## Gallus gallus DUS1L – Dus domain-containing protein

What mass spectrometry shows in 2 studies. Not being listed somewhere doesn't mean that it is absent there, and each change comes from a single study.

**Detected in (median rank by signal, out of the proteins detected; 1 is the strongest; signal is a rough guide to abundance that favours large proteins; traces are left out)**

* DT40 cells; #3100 of 6100 (1 study)

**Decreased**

* chondrogenic micromass cultures from chicken embryonic limb bud chondroprogenitor cells | day 15 vs day 1 of chondrogenic culture | 1.7-fold (n=3)
* chondrogenic micromass cultures from chicken embryonic limb bud chondroprogenitor cells | day 6 vs day 1 of chondrogenic culture | 1.8-fold (n=3)